Caenorhabditis elegans CELE_F46C5.9 WD_REPEATS_REGION domain-containing protein

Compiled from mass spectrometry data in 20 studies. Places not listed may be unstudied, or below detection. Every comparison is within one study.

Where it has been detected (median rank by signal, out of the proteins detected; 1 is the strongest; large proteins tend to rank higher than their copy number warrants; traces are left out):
- young adult	#990 of 4900 (3 studies, 620 to 2200)
- whole animal	#1400 of 5000 (3 studies, 880 to 2000)
- whole body	#1700 of 5100 (4 studies, 1200 to 2200)
- intestine	#1200 of 2100 (1 study)
- whole organism	#1700 of 4100 (6 studies, 1300 to 1800)
- gonad	#1500 of 2700 (1 study)
- larva	#2000 of 3300 (1 study)

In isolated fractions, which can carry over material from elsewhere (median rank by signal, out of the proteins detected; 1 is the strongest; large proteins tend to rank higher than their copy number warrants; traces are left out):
- whole animal, polysomes	#820 of 2900 (1 study)

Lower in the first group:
- whole L1 larvae of Caenorhabditis elegans (wild type N2); UV-B (60 mJ/cm2, 6 h) vs mock treatment: 1.6× (n=5)
- whole L1 larvae of Caenorhabditis elegans lin-52(n771) mutants; UV-B (60 mJ/cm2, 6 h) vs mock treatment: 1.7× (n=5)

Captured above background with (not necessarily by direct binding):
- streptavidin pull-downs from Caenorhabditis elegans worms; UFD-3 TurboID pull-down vs no TurboID control: 8.5× (n=3)

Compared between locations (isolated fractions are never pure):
- Caenorhabditis elegans; gonad vs intestine, single-worm tissue: 3.1× lower (n=6)
- Caenorhabditis elegans; gonad vs intestine, tissue pooled from five worms: 3× lower (n=4)